## PBANKA_1410000 – 26S protease regulatory subunit 7, putative, Plasmodium berghei

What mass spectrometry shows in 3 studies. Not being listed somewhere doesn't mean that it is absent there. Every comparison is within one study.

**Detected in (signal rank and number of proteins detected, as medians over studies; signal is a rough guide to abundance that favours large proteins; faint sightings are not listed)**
zygotes; #170 of 1200 (1 study)
schizonts; #1000 of 1800 (1 study)

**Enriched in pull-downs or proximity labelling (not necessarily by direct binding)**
mCherry-PP1c pull-down vs wild-type control pull-down [anti-RFP pull-downs from Plasmodium berghei ANKA gametocytes]: 2.1-fold (n=5)